# ZNF274 (Neurotrophin receptor-interacting factor homolog), Homo sapiens

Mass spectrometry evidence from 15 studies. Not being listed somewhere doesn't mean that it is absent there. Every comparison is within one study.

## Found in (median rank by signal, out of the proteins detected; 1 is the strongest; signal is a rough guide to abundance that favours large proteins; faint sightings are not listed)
• MOLM-13 cells: no. 1800 of 3800 (1 study)
• blastocyst: no. 4000 of 5800 (1 study)
• IMR-90 cells: no. 5100 of 8800 (1 study)
• prostate cancer cells: no. 6600 of 9600 (1 study)

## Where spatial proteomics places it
• nucleus: NCI-H1568 cells, NCI-H1975 cells, NCI-H727 cells, HEK293 cells
• high-density nucleosol, including ribosome: HCC827 cells, NCI-H322 cells, U251 cells

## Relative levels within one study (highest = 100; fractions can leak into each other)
• REH cells 100, KARPAS-45 cells 87, MHH-CALL-3 cells 86, COG-LL-402h cells 76, down to 697 cells 20

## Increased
• human HT-1080 fibrosarcoma cells; elesclomol with CuCl2 vs vehicle (DMSO): 1.4-fold (n=3)

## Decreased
• human A549 lung epithelial cells; A. baumannii outer membrane vesicles (100 μg/ml, 3 h) vs PBS: 2-fold (n=5)
• human A549 cells; influenza A virus infection (18 h) vs mock: quantified only in mock (n=3)
• human HCT116 cells with auxin-inducible degron-tagged UPF1; auxin-induced UPF1 depletion (18 h) vs DMSO: 2-fold (n=5)
• human HCT116 cells with auxin-inducible degron-tagged UPF1; auxin-induced UPF1 depletion (24 h) vs DMSO: 1.8-fold (n=4)
• human HT-1080 cells; NCGC-6782 (1 µM, 24 h) vs DMSO: 3.3-fold (n=4)
• human OCI-Ly8 diffuse large B cell lymphoma cells; DOT1L inhibitor plus EZH2 inhibitor vs DMSO: 1.7-fold (n=4)
• human SU-DHL-6 diffuse large B cell lymphoma cells; DOT1L inhibitor plus EZH2 inhibitor vs DMSO: 1.7-fold (n=4)

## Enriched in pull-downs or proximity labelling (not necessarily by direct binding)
• RIME chromatin pull-downs from human VCaP cells; SUMO2/3 pull-down vs IgG control pull-down, vehicle-treated: quantified only in SUMO DMSO vehicle (n=3)